# Pseudomonas aeruginosa PA3796 (DUF937 domain-containing protein)

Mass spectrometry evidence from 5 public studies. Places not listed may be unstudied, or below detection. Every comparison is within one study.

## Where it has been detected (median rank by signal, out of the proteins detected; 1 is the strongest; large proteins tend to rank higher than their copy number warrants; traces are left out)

• cultured cells: rank 1800 of 2800 (3 studies, 1100 to 2300)

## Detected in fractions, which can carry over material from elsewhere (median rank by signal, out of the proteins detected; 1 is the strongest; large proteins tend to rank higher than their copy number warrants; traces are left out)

• cultured cells, soluble fraction: rank 440 of 2200 (1 study)

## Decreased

• 10 µM D3 vs DMSO [Pseudomonas aeruginosa PAO1 cells]: 1.6× (n=4)